## DYNC1LI2, Dynein light intermediate chain, Chlorocebus sabaeus [A0A0D9QX75]

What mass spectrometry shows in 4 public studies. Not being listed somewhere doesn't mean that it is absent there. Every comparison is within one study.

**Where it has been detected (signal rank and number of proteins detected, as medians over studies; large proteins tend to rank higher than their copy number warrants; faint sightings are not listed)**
- COS-7 cells: #2000 of 7900 (1 study)
- Vero E6 cells (Chlorocebus sabaeus with Severe acute respiratory syndrome coronavirus 2): #1900 of 4400 (3 studies, 1400 to 2300)
- Vero E6 cells: #2100 of 5100 (2 studies, 2100 to 2200)